# Mus musculus Ankrd17 (Ankyrin repeat domain-containing protein 17) (entries 1 to 164 of 328)

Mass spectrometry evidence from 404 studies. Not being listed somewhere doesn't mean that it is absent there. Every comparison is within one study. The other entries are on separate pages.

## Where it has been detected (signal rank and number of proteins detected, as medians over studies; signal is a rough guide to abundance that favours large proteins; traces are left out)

- Hepa 1-6 cells; no. 52 of 7800 (1 study)
- embryo head; no. 450 of 7400 (1 study)
- MH22a cells; no. 510 of 6300 (1 study)
- activated CD4+ T cells; no. 440 of 4600 (2 studies, 410 to 460)
- NSC-34 cells; no. 510 of 6300 (1 study)
- B16-F10 cells; no. 630 of 7400 (1 study)
- spermatogonia; no. 580 of 5900 (2 studies, 310 to 860)
- lymph node T cells; no. 760 of 7000 (1 study)
- spermatocytes; no. 800 of 7000 (1 study)
- cortical GFP-negative cells; no. 680 of 4700 (1 study)
- lung fibroblasts; no. 880 of 7100 (1 study)
- cortical neurons (Mus musculus with West Nile virus); no. 740 of 4800 (1 study)
- blood progenitor cells; no. 1100 of 8300 (1 study)
- late 1-cell embryo; no. 920 of 5200 (2 studies, 830 to 1000)
- head; no. 970 of 5800 (1 study)
- somites; no. 1100 of 7500 (1 study)
- cortical astrocytes; no. 1100 of 6500 (1 study)
- anterior presomitic mesoderm; no. 1100 of 7500 (1 study)
- posterior presomitic mesoderm; no. 1100 of 7400 (1 study)
- ML-1 cells; no. 1100 of 7000 (1 study)
- B16 cells; no. 1000 of 5600 (1 study)
- spinal cord neural stem cells; no. 1100 of 5400 (1 study)
- KP-1 cells; no. 980 of 3600 (1 study)
- dorsal root ganglion; no. 1600 of 8800 (2 studies, 1200 to 1900)
- MutuDC cells; no. 1400 of 6400 (1 study)
- Hoxb8 progenitor cells; no. 1200 of 4800 (1 study)
- muscle satellite cells; no. 900 of 2700 (1 study)
- Th2 cells; no. 1500 of 7200 (2 studies, 940 to 2100)
- N9 microglia; no. 1400 of 6300 (1 study)
- NIH-3T3 cells; no. 1200 of 4900 (7 studies, 850 to 1600)
- LLC cells; no. 1300 of 5500 (1 study)
- neocortex; no. 1300 of 5100 (1 study)
- KPK cells; no. 1100 of 3700 (1 study)
- E0771 cells; no. 1400 of 6000 (1 study)
- Ba/F3 cells; no. 1300 of 4900 (3 studies, 1200 to 2600)
- colon epithelial cells; no. 1600 of 6800 (3 studies, 860 to 2800)
- Paneth cells; no. 1300 of 4600 (1 study)
- Paneth cells (Mus musculus with Salmonella enterica); no. 1300 of 4600 (1 study)
- podocytes; no. 1700 of 7400 (1 study)
- Pfa1 cells; no. 1300 of 4100 (1 study)
- paw skin; no. 1700 of 6900 (2 studies, 1600 to 1700)
- MII oocytes; no. 1400 of 5200 (2 studies, 1400 to 1500)
- lung adenocarcinoma cells; no. 1500 of 5500 (1 study)
- activated splenocytes; no. 1500 of 5000 (1 study)
- forebrain excitatory neurons; no. 1400 of 4700 (1 study)
- embryo; no. 1500 of 5400 (2 studies, 940 to 2100)
- spinal cord stem cell cultures; no. 1500 of 4900 (1 study)
- muscle stem cells; no. 1800 of 6900 (1 study)
- small cell lung cancer cells; no. 1700 of 5700 (1 study)
- gastruloids; no. 1500 of 5000 (1 study)
- neural progenitor cells; no. 1500 of 4600 (2 studies)
- Th17 cells; no. 1700 of 6000 (1 study)
- pluripotent stem cells; no. 1900 of 7000 (1 study)
- NCU10K cells; no. 1300 of 3600 (1 study)
- fibroblasts; no. 1800 of 6400 (2 studies, 1600 to 2000)
- CGR8 cells; no. 1800 of 6000 (1 study)
- neuroblastoma tumor; no. 2100 of 8200 (2 studies)
- CD8+ T cells; no. 1900 of 6700 (12 studies, middle half 1500 to 2500)
- embryonic stem cells; no. 1700 of 5000 (24 studies, middle half 1200 to 1800)
- MPC3 cells; no. 1200 of 2500 (1 study)
- cytotoxic T cells; no. 1900 of 6600 (5 studies, 1300 to 2700)
- embryonic fibroblasts; no. 1900 of 6400 (21 studies, middle half 1500 to 2200)
- pericytes; no. 1700 of 5000 (1 study)
- LM3 cells; no. 1800 of 5800 (1 study)
- mammary tumor cells; no. 1300 of 2700 (1 study)
- CLU177 cells; no. 1600 of 4100 (1 study)
- blastocyst; no. 1800 of 5100 (2 studies, 1500 to 2000)
- tenocytes; no. 2000 of 6200 (1 study)
- adipose tissue; no. 2000 of 6500 (1 study)
- subcutaneous adipose tissue; no. 2400 of 8700 (1 study)
- Neuro-2a cells; no. 2100 of 6900 (3 studies, 1400 to 2600)
- spinal cord macrophages; no. 2300 of 8400 (1 study)
- mini-oocytes; no. 2000 of 6000 (1 study)
- Pfa1 embryonic fibroblasts; no. 1400 of 2800 (1 study)
- kidney medullary cells; no. 1700 of 4200 (1 study)
- thalamus; no. 2500 of 8800 (1 study)
- midbrain; no. 1900 of 5100 (1 study)
- naive CD4+ T cells; no. 1700 of 4200 (2 studies, 1600 to 1800)
- γδT17 cells; no. 2100 of 6100 (1 study)
- cortical neurons; no. 2100 of 5800 (6 studies, 570 to 3700)
- 1-cell embryo; no. 1400 of 2500 (1 study)
- retinal progenitor cells; no. 1900 of 4700 (1 study)
- muscle; no. 1600 of 3500 (1 study)
- ovary; no. 2300 of 6900 (2 studies, 2100 to 2500)
- bEnd.3 cells; no. 2000 of 5300 (2 studies, 2000 to 2100)
- IMG microglial cells; no. 2500 of 7700 (2 studies, 2300 to 2600)
- preCFU-E bone marrow progenitors; no. 1900 of 4400 (1 study)
- bone marrow pro/pre-B cells; no. 1800 of 4200 (1 study)
- cardiac outflow tract; no. 2200 of 6200 (1 study)
- spleen; no. 2500 of 7500 (9 studies, middle half 2400 to 3000)
- neural stem cells; no. 1800 of 4000 (3 studies, 1000 to 2100)
- colon; no. 2500 of 7500 (5 studies, 1300 to 4000)
- testis; no. 2300 of 6600 (6 studies, 1200 to 4500)
- hepatocytes; no. 2500 of 7700 (2 studies, 1900 to 3200)
- activated B cells; no. 2600 of 7800 (2 studies, 2200 to 2900)
- reticulocytes; no. 1500 of 2700 (1 study)
- full-grown oocytes; no. 1900 of 3800 (2 studies, 1700 to 2000)
- mast cells; no. 2500 of 6600 (1 study)
- MEF cells; no. 2200 of 5100 (1 study)
- visceral adipose tissue; no. 2500 of 6400 (2 studies, 2400 to 2600)
- T-cell blasts; no. 2000 of 4100 (1 study)
- Hoxb8-FL cells; no. 1600 of 2600 (1 study)
- pancreatic cancer cells; no. 2600 of 7100 (1 study)
- hepatoma cells; no. 2900 of 8600 (1 study)
- large intestine; no. 2700 of 7300 (1 study)
- C2C12 cells; no. 2700 of 7200 (1 study)
- late 2-cell embryo; no. 2300 of 5200 (2 studies, 2000 to 2600)
- lens; no. 1800 of 3200 (1 study)
- gonadal adipose tissue; no. 2600 of 6400 (1 study)
- natural killer cells; no. 2200 of 4600 (1 study)
- T cells; no. 2600 of 6100 (3 studies, 2100 to 2900)
- RAW264.7 cells; no. 2400 of 5300 (3 studies, 1300 to 2800)
- mIMCD-3 cells; no. 2300 of 5100 (2 studies, 1700 to 2900)
- BMA3.1A7 cells; no. 2400 of 5500 (1 study)
- stomach; no. 2900 of 7700 (3 studies, 1100 to 3000)
- RAW264.7 cells (Mus musculus with Streptococcus suis); no. 1800 of 2800 (1 study)
- skin fibroblasts; no. 2500 of 5400 (1 study)
- cerebral cortex; no. 2800 of 6500 (6 studies, 1600 to 3400)
- cortical cultures (Mus musculus with Human alphaherpesvirus 1); no. 2200 of 4100 (1 study)
- iKras PDAC cells; no. 2500 of 5100 (1 study)
- cortical cultures; no. 2300 of 4200 (1 study)
- thymus; no. 3100 of 7800 (3 studies, 1900 to 3900)
- preMegE bone marrow progenitors; no. 2300 of 4200 (1 study)
- jejunum; no. 2900 of 6700 (2 studies, 2100 to 3600)
- liver; no. 2700 of 6000 (39 studies, middle half 1900 to 3300)
- bone marrow-derived macrophages; no. 2800 of 6300 (5 studies, 530 to 4500)
- immortalized macrophages; no. 2500 of 4900 (1 study)
- pancreatic islets; no. 3200 of 8400 (3 studies, 3100 to 3500)
- induced regulatory T cells; no. 2200 of 3800 (1 study)
- cancer-associated fibroblasts; no. 2600 of 5500 (1 study)
- calvarial osteoblasts; no. 2500 of 4800 (1 study)
- bone marrow; no. 3100 of 7600 (2 studies, 2300 to 3900)
- colon epithelium (Mus musculus with Citrobacter rodentium); no. 2800 of 6300 (1 study)
- forearm bone; no. 2800 of 6400 (1 study)
- inhibitory forebrain neurons; no. 2200 of 3800 (1 study)
- brown adipose tissue; no. 2800 of 6000 (5 studies, 2100 to 4200)
- heart left ventricle; no. 2600 of 5100 (2 studies, 2500 to 2600)
- B cells; no. 3100 of 7200 (2 studies, 1500 to 4700)
- sciatic nerve; no. 3100 of 7000 (3 studies, 2900 to 4300)
- small intestine epithelium; no. 2400 of 4200 (2 studies, 2300 to 2500)
- hippocampal neurons; no. 3200 of 7300 (2 studies, 3100 to 3200)
- cardiomyocytes; no. 2800 of 5800 (2 studies, 2100 to 3500)
- round spermatids; no. 2900 of 6100 (2 studies, 2300 to 3500)
- oocytes; no. 2300 of 3700 (3 studies, 2000 to 2500)
- brain endothelial cells; no. 2100 of 3100 (1 study)
- lung; no. 3000 of 6600 (11 studies, middle half 2500 to 3300)
- pre-B cells; no. 2100 of 3100 (1 study)
- lung tumor; no. 2700 of 5000 (2 studies, 2000 to 3300)
- CD4+ T cells; no. 3200 of 7100 (6 studies, 2100 to 4300)
- immortalized bone marrow-derived macrophages; no. 2700 of 5100 (3 studies, 940 to 3500)
- GT1-7 cells; no. 2300 of 3700 (1 study)
- brain; no. 3100 of 6600 (18 studies, middle half 2300 to 3700)
- heart; no. 2700 of 4800 (12 studies, middle half 1800 to 3200)
- prefrontal cortex; no. 3100 of 6200 (3 studies, 2800 to 3700)
- nucleus pulposus; no. 2500 of 4300 (1 study)
- femur; no. 3100 of 6200 (1 study)
- BV-2 cells; no. 3400 of 7100 (2 studies, 2300 to 4500)
- primary myoblasts; no. 2800 of 5000 (2 studies, 2400 to 3200)
- pancreatic cancer organoids; no. 2800 of 5100 (1 study)
- J774A.1 cells; no. 3100 of 5900 (1 study)
- pancreas; no. 3400 of 7000 (3 studies, 830 to 4800)
- retina; no. 3100 of 6100 (5 studies, 1500 to 4200)
- neural retina; no. 3200 of 6200 (2 studies, 2800 to 3600)
- pelvis; no. 3100 of 6100 (1 study)